== Sus scrofa Actin alpha 2, smooth muscle (ACTA2) [C7AI81] ==

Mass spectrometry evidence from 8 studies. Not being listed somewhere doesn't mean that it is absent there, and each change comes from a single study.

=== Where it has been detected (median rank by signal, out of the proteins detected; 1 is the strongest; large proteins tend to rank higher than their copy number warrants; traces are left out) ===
* artery; #1 of 2100 (1 study)
* lung lower lobe; #5 of 3200 (1 study)
* lung upper lobe; #8 of 2900 (1 study)
* granulosa cells; #45 of 3100 (1 study)
* articular cartilage; #28 of 520 (1 study)
* cerebral cortex; #91 of 4600 (1 study)
* heart; #110 of 2400 (1 study)
* caudate nucleus; #180 of 5100 (1 study)

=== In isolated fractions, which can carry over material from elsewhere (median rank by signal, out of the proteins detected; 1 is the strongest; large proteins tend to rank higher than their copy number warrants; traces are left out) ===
* artery, decellularized extracellular matrix; #1 of 2400 (1 study)
* stomach, extracellular matrix; #1 of 560 (1 study)
* stomach, decellularized extracellular matrix; #1 of 310 (1 study)
* small intestine, extracellular matrix; #13 of 700 (1 study)
* small intestine, decellularized extracellular matrix; #11 of 320 (1 study)
* gastric parietal cells, tubulovesicles; #120 of 2400 (1 study)
* gastric parietal cells, stimulation-associated vesicles; #130 of 2400 (1 study)